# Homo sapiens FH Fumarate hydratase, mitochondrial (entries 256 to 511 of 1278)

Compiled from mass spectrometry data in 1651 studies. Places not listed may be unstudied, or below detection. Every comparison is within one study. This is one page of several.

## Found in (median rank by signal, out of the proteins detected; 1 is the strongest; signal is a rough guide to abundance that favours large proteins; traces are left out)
DAOY cells | no. 360 of 5900 (2 studies, 140 to 580)
LP-1 cells | no. 420 of 8100 (1 study)
colon mucosa | no. 290 of 3700 (4 studies, 230 to 300)
colorectal cancer organoids | no. 320 of 4600 (4 studies, 120 to 560)
leukemic stem/progenitor cells | no. 420 of 7800 (1 study)
JHOC-5 cells | no. 400 of 6900 (2 studies, 300 to 490)
LS174T cells | no. 330 of 4700 (2 studies, 300 to 360)
A549-hACE2 cells (Homo sapiens with Severe acute respiratory syndrome coronavirus 2) | no. 390 of 6700 (1 study)
liver microtissues | no. 170 of 1300 (1 study)
patient-derived tumoroids | no. 390 of 6600 (1 study)
iPSC-derived microglia | no. 330 of 4800 (4 studies, 250 to 560)
SET-2 cells | no. 370 of 5900 (1 study)
cancer cell lines | no. 400 of 6900 (2 studies, 320 to 480)
entorhinal cortex | no. 340 of 4800 (1 study)
MEL202 R625G-DEG cells | no. 430 of 7900 (1 study)
midbrain organoids | no. 320 of 4400 (2 studies, 220 to 420)
MUTZ-3 cells | no. 320 of 4200 (1 study)
peripheral blood AML blasts | no. 360 of 5500 (1 study)
H460 cells | no. 340 of 4800 (2 studies, 280 to 390)
iPSC-derived myoblasts | no. 370 of 5700 (1 study)
SK-N-BE(2) cells | no. 400 of 6600 (2 studies, 380 to 420)
type 1 skeletal muscle fibers | no. 210 of 1900 (1 study)
luminal progenitor cells | no. 380 of 5800 (1 study)
hippocampus | no. 320 of 4100 (4 studies, 240 to 350)
CD8+ T cell clones | no. 270 of 2800 (1 study)
osteosarcoma cells | no. 420 of 7100 (1 study)
mobilized peripheral blood CD34+ cells | no. 460 of 8300 (1 study)
Huh7 cells | no. 420 of 7000 (12 studies, middle half 350 to 620)
fibroblasts | no. 380 of 5700 (6 studies, 330 to 770)
ovarian tumor | no. 430 of 7300 (3 studies, 350 to 610)
neural stem cells | no. 460 of 8400 (2 studies, 250 to 680)
RH36 cells | no. 330 of 4300 (1 study)
CHLA-266 cells | no. 270 of 2700 (1 study)
TEX cells | no. 420 of 6800 (1 study)
KBM-7 cells | no. 440 of 7500 (1 study)
mammary epithelial and breast cancer cell lines | no. 340 of 4300 (1 study)
SK-N-SH cells (Homo sapiens with Severe acute respiratory syndrome coronavirus 2) | no. 350 of 4600 (1 study)
paraganglioma | no. 300 of 3500 (1 study)
mature monocyte-derived dendritic cells (Homo sapiens with human herpesvirus 1) | no. 320 of 3800 (1 study)
prostate tumor xenograft | no. 200 of 1500 (1 study)
pancreatic β-like cell spheroids | no. 250 of 2400 (1 study)
iPSC-derived astrocytes (Homo sapiens with JC polyomavirus) | no. 450 of 7600 (1 study)
ovarian carcinoma | no. 340 of 4400 (1 study)
WM-266-4 cells | no. 260 of 2500 (1 study)
SKOV3-IP1 cells | no. 410 of 6300 (1 study)
differentiated neural progenitor cells | no. 400 of 5900 (1 study)
type 2 skeletal muscle fibers | no. 230 of 1900 (1 study)
giant cell tumor of bone cells | no. 440 of 7000 (1 study)
SNU-475 cells | no. 170 of 1000 (1 study)
A-498 cells | no. 390 of 5300 (2 studies, 340 to 440)
hCMEC/D3 cells | no. 390 of 5500 (2 studies, 320 to 460)
neural progenitor cells | no. 400 of 5700 (5 studies, 280 to 930)
SK-MEL-2 cells | no. 430 of 6600 (1 study)
brain | no. 370 of 4700 (5 studies, 260 to 500)
monocyte-derived mature dendritic cells (Homo sapiens with Human alphaherpesvirus 2) | no. 330 of 3900 (1 study)
placenta | no. 220 of 1600 (3 studies, 160 to 620)
MRC-5 cells (Homo sapiens with Simian adenovirus Y25 with Severe acute respiratory syndrome coronavirus 2) | no. 420 of 5900 (1 study)
cortical organoids | no. 380 of 4800 (5 studies, 310 to 730)
medulla oblongata | no. 290 of 2900 (1 study)
THP-1 cells | no. 360 of 4400 (20 studies, middle half 310 to 490)
bronchial epithelial cells | no. 330 of 3700 (3 studies, 330 to 450)
HBLAK cells | no. 270 of 2400 (1 study)
retina | no. 350 of 4100 (2 studies, 120 to 580)
hepatocyte-like cells | no. 310 of 3300 (1 study)
epidermal keratinocytes | no. 300 of 2900 (3 studies, 210 to 770)
microglia | no. 470 of 7200 (1 study)
HFFF-TERT fibroblasts (Homo sapiens with Human betaherpesvirus 5) | no. 460 of 7000 (2 studies, 440 to 480)
MIA PaCa-2 cells | no. 390 of 5100 (13 studies, middle half 340 to 610)
monocyte-derived mature dendritic cells (Homo sapiens with Human alphaherpesvirus 1) | no. 340 of 3900 (1 study)
glioblastoma tumor | no. 310 of 3100 (1 study)
SiHa cells (Homo sapiens with Human papillomavirus type 16) | no. 350 of 3900 (1 study)
A1847 cells | no. 370 of 4400 (1 study)
urothelial tumor cells | no. 340 of 3700 (1 study)
Panc-1 cells | no. 410 of 5300 (9 studies, middle half 340 to 550)
U251 cells | no. 410 of 5400 (3 studies, 240 to 700)
naive pluripotent stem cells | no. 370 of 4300 (1 study)
92-1 cells | no. 300 of 2900 (1 study)
SK-N-SH cells | no. 320 of 3300 (1 study)
3D bone model | no. 320 of 3300 (1 study)
mature monocyte-derived dendritic cells (Homo sapiens with human herpesvirus 2) | no. 350 of 3800 (1 study)
kidney tubular epithelial cells | no. 540 of 9200 (1 study)
iPSC-derived neural cells | no. 520 of 8300 (1 study)
A431 cells | no. 440 of 6200 (4 studies, 370 to 580)
Caco-2 cells | no. 380 of 4500 (7 studies, 250 to 1700)
U2OS cells | no. 400 of 4800 (20 studies, middle half 300 to 480)
A673 cells | no. 440 of 5900 (2 studies, 380 to 500)
breast tumor | no. 320 of 3200 (9 studies, middle half 300 to 500)
HepG2 cells | no. 440 of 5800 (21 studies, middle half 330 to 570)
imBMEP-A cells | no. 340 of 3500 (1 study)
A2780 cells | no. 450 of 6100 (4 studies, 110 to 740)
mesangial cells | no. 480 of 6800 (1 study)
monocytes | no. 310 of 2900 (4 studies, 220 to 460)
mature monocyte-derived dendritic cells | no. 350 of 3800 (1 study)
HFFF2 cells (Homo sapiens with Human betaherpesvirus 5) | no. 480 of 6800 (1 study)
THP-1 macrophages | no. 330 of 3200 (11 studies, middle half 220 to 480)
DKFZ-BT66 cells | no. 440 of 5700 (1 study)
SEM cells | no. 520 of 8100 (1 study)
CuFi-5 cells | no. 350 of 3700 (1 study)
NUGC cells | no. 280 of 2200 (1 study)
internal thoracic artery endothelial cells | no. 320 of 3000 (1 study)
prefrontal cortex | no. 240 of 1600 (3 studies, 230 to 240)
SW620 cells | no. 420 of 5000 (6 studies, 270 to 600)
colon | no. 390 of 4300 (9 studies, middle half 350 to 520)
placental villi (Homo sapiens with Zika virus) | no. 340 of 3200 (1 study)
NCI-H292 cells | no. 270 of 2000 (1 study)
GAMG cells | no. 490 of 7000 (2 studies, 370 to 620)
HUVEC | no. 460 of 6000 (7 studies, 230 to 1100)
SK-N-BE(2) cells (Homo sapiens with Human alphaherpesvirus 3) | no. 440 of 5600 (1 study)
AC16 cells (Homo sapiens with Severe acute respiratory syndrome coronavirus 2) | no. 390 of 4400 (1 study)
OVCAR-8 cells | no. 460 of 6000 (3 studies, 370 to 700)
bone marrow plasma cells | no. 420 of 4900 (2 studies, 370 to 470)
HUVEC-CS cells | no. 460 of 5900 (1 study)
trophoblast stem cells | no. 430 of 5200 (2 studies, 380 to 480)
induced hepatocytes | no. 460 of 5900 (1 study)
BLM cells | no. 530 of 7700 (1 study)
SU.86.86 cells | no. 540 of 7900 (1 study)
AsPC-1 cells | no. 380 of 4000 (3 studies, 290 to 520)
tubulointerstitium | no. 220 of 1300 (1 study)
DLD-1 cells | no. 370 of 3800 (9 studies, middle half 340 to 400)
testis | no. 380 of 3900 (2 studies, 190 to 560)
Hs 578T cells | no. 450 of 5600 (2 studies, 400 to 510)
monocytes (Homo sapiens with Zika virus) | no. 320 of 2800 (1 study)
MelJuSo cells | no. 430 of 5000 (2 studies, 260 to 610)
craniopharyngioma | no. 360 of 3600 (1 study)
iPSC-derived neurons | no. 500 of 6800 (6 studies, 380 to 680)
skeletal muscle myotubes | no. 360 of 3400 (2 studies, 220 to 500)
bone marrow | no. 380 of 3800 (2 studies, 340 to 420)
synovial membrane | no. 510 of 7000 (1 study)
HT-1080 cells | no. 440 of 5000 (5 studies, 330 to 620)
placental villi | no. 350 of 3200 (1 study)
Caki-1 cells | no. 290 of 2200 (3 studies, 200 to 350)
KGN cells | no. 390 of 4100 (3 studies, 310 to 470)
IMR-32 cells | no. 350 of 3200 (1 study)
jejunal mucosa | no. 500 of 6400 (1 study)
monocyte-derived mature dendritic cells | no. 380 of 3900 (1 study)
bone marrow mesenchymal stem cells | no. 390 of 4000 (3 studies, 380 to 450)
PNT1A cells | no. 450 of 5300 (1 study)
monocyte-derived macrophages | no. 390 of 3900 (10 studies, middle half 310 to 500)
A549-ACE2 cells | no. 470 of 5700 (3 studies, 430 to 1100)
endothelial colony forming cells | no. 570 of 8300 (1 study)
SUM159PT cells | no. 470 of 5600 (6 studies, 320 to 710)
T24 cells | no. 410 of 4400 (4 studies, 280 to 1600)
BJ-5ta cells | no. 500 of 6400 (1 study)
NCI-H660 cells | no. 610 of 9500 (1 study)
BT-549 cells | no. 480 of 5900 (4 studies, 270 to 890)
CD4+ CAR-T cells | no. 450 of 5100 (1 study)
SK-N-SH cells (Homo sapiens with West Nile virus) | no. 360 of 3200 (1 study)
SCC-25 cells | no. 360 of 3300 (1 study)
pancreatic islets | no. 430 of 4700 (3 studies, 310 to 560)
OCI-AML2 cells | no. 420 of 4400 (2 studies, 160 to 690)
THP-1 cells (Homo sapiens with Mycobacterium marinum) | no. 350 of 3100 (1 study)
H4 neuroglioma cells | no. 370 of 3500 (1 study)
JSQ-3 cells | no. 360 of 3300 (1 study)
N/TERT keratinocytes | no. 440 of 4700 (1 study)
P12-ICHIKAWA cells | no. 370 of 3300 (1 study)
occipital cortex | no. 400 of 3800 (1 study)
cerebral organoids | no. 470 of 5400 (9 studies, middle half 360 to 600)
lymphoblastoid cells | no. 390 of 3600 (2 studies, 320 to 460)
JJN-3 cells | no. 600 of 8400 (1 study)
SK-N-SH cells (Homo sapiens with Japanese encephalitis virus) | no. 370 of 3200 (1 study)
SK-MEL-147 cells | no. 580 of 8000 (1 study)
VCaP cells | no. 510 of 6300 (2 studies, 330 to 700)
iPSC-derived macrophages | no. 440 of 4500 (4 studies, 250 to 610)
MV4-11 cells | no. 520 of 6300 (6 studies, 270 to 650)
CD4+CCR6+ T cells | no. 460 of 5000 (1 study)
H4 cells | no. 470 of 5100 (1 study)
A431/CCKBR cells | no. 390 of 3500 (1 study)
SU-DIPGXIII cells | no. 340 of 2600 (1 study)
perirhinal cortex | no. 460 of 4900 (1 study)
A549 cells (Homo sapiens with Simian adenovirus Y25 with Severe acute respiratory syndrome coronavirus 2) | no. 530 of 6400 (1 study)
ovarian clear cell carcinoma cells | no. 520 of 6100 (1 study)
exocrine pancreas | no. 500 of 5800 (2 studies, 470 to 540)
ERα-CALUX cells | no. 460 of 4700 (1 study)
prostate cancer organoids | no. 560 of 7100 (1 study)
CCRF-CEM cells | no. 400 of 3600 (1 study)
gingival epithelial cells | no. 220 of 1100 (1 study)
CaOV3 cells | no. 470 of 5000 (1 study)
NIH:OVCAR-3 cells | no. 470 of 4900 (1 study)
PEER cells | no. 390 of 3400 (1 study)
metastatic pancreatic ductal adenocarcinoma tumor | no. 560 of 7000 (1 study)
umbilical vein endothelial cells | no. 430 of 4100 (6 studies, 240 to 970)
H1944 cells | no. 350 of 2700 (1 study)
LOUCY cells | no. 410 of 3600 (1 study)
placenta barrier model | no. 570 of 7000 (1 study)
Jurkat cells | no. 480 of 5000 (20 studies, middle half 310 to 580)
HD-MB03 cells | no. 450 of 4300 (2 studies, 370 to 530)
HaCaT cells (Homo sapiens with Human alphaherpesvirus 1) | no. 520 of 5800 (1 study)
JeKo-1 cells | no. 510 of 5500 (1 study)
MOLT-16 cells | no. 400 of 3400 (1 study)
293T cells | no. 500 of 5400 (2 studies, 400 to 610)
UPMM2 cells | no. 380 of 3000 (1 study)
nasal mucosa | no. 340 of 2400 (2 studies, 320 to 350)
A549-ACE2 cells (Homo sapiens with Severe acute respiratory syndrome coronavirus 2) | no. 520 of 5700 (3 studies, 420 to 990)
Patu-T cells | no. 360 of 2800 (1 study)
bladder cancer cell lines | no. 480 of 4900 (1 study)
A549 cells (Homo sapiens with Human adenovirus C serotype 5) | no. 520 of 5600 (1 study)
iPSC-derived astrocytes | no. 570 of 6800 (4 studies, 110 to 960)
SW480 cells | no. 560 of 6500 (9 studies, middle half 490 to 670)
K029A cells | no. 560 of 6600 (1 study)
hTERT RPE-1 cells | no. 580 of 7100 (3 studies, 400 to 770)
dermal microvascular endothelial cells | no. 570 of 6700 (2 studies, 440 to 700)
iPSC-derived podocytes | no. 400 of 3400 (1 study)
chronic lymphocytic leukemia cells | no. 430 of 3800 (3 studies, 290 to 480)
293T cells (Homo sapiens with Severe acute respiratory syndrome coronavirus 2) | no. 610 of 7600 (1 study)
amygdala | no. 290 of 1700 (1 study)
bronchial epithelial cells (Homo sapiens with Severe acute respiratory syndrome-related coronavirus) | no. 520 of 5400 (1 study)
SQ20B cells | no. 400 of 3200 (1 study)
H1975 cells | no. 390 of 3000 (1 study)
hematopoietic stem cells | no. 420 of 3500 (1 study)
pluripotent stem cell-derived neurons | no. 450 of 4100 (1 study)
CD34+ bone marrow cells | no. 460 of 4100 (1 study)
SK-OV-3 cells | no. 420 of 3400 (6 studies, 200 to 730)
RPE1 cells | no. 400 of 3000 (5 studies, 280 to 600)
MDA-MB-231-LM2 cells | no. 540 of 5600 (1 study)
EGI-1 cells | no. 550 of 5800 (1 study)
VM-Cub-1 cells | no. 350 of 2400 (1 study)
COR-L24 cells | no. 660 of 8500 (1 study)
MDA-MB-231 cells | no. 460 of 4100 (40 studies, middle half 320 to 580)
bronchial epithelial cells (Homo sapiens with Severe acute respiratory syndrome coronavirus 2) | no. 530 of 5400 (1 study)
parietal cortex | no. 440 of 3700 (1 study)
iPSC-derived midbrain dopaminergic neurons | no. 600 of 6800 (2 studies, 300 to 890)
MCF7 and T47D cells | no. 620 of 7400 (1 study)
peripheral blood mononuclear cells | no. 560 of 5900 (5 studies, 390 to 760)
keratinocytes | no. 460 of 4100 (6 studies, 370 to 810)
HBEC3-KT cells | no. 490 of 4600 (1 study)
MOLM-13 cells | no. 500 of 4800 (4 studies, 320 to 580)
BT40 cells | no. 500 of 4600 (1 study)
colorectal tumor | no. 460 of 4000 (5 studies, 340 to 1100)
RD cells | no. 640 of 7700 (2 studies, 390 to 890)
AC16 cells | no. 590 of 6500 (2 studies, 420 to 760)
induced neurons | no. 560 of 5900 (5 studies, 190 to 840)
colorectal adenoma | no. 530 of 5200 (2 studies, 430 to 630)
liver metastasis | no. 620 of 7000 (1 study)
MEG-01 cells | no. 630 of 7300 (2 studies, 410 to 840)
colon organoids | no. 430 of 3300 (3 studies, 420 to 750)
cortical plate | no. 370 of 2600 (1 study)
chorionic villi | no. 250 of 1100 (2 studies, 200 to 300)
H1299 cells | no. 630 of 7300 (3 studies, 190 to 1300)
iPSC-derived cortical neurons | no. 550 of 5500 (2 studies, 360 to 730)
NT2 cells | no. 580 of 6100 (2 studies, 570 to 580)
cancer-associated fibroblasts | no. 610 of 6700 (2 studies, 470 to 740)
colon cancer cells | no. 580 of 6100 (1 study)
intervertebral disc (Homo sapiens with Mycobacterium tuberculosis) | no. 280 of 1400 (1 study)
ECRF24 cells | no. 430 of 3300 (1 study)
Huh7 xenograft tumor (Homo sapiens with Mus musculus) | no. 500 of 4400 (1 study)
HL-60 cells | no. 510 of 4600 (6 studies, 140 to 560)
H1792 cells | no. 400 of 2900 (1 study)
BE(2)-C cells | no. 560 of 5400 (2 studies, 410 to 700)
iPSC-derived endothelial cells | no. 620 of 6700 (1 study)
CD4+ T cells | no. 540 of 5200 (4 studies, 300 to 870)
embryonic stem cells | no. 640 of 7100 (6 studies, 420 to 1000)
hESC-derived organoids | no. 640 of 7200 (1 study)
skin organoid epidermis | no. 640 of 7100 (1 study)
SW48 cells | no. 440 of 3400 (1 study)
liver sinusoidal endothelial cells | no. 630 of 6800 (1 study)
differentiated neurons | no. 430 of 3200 (1 study)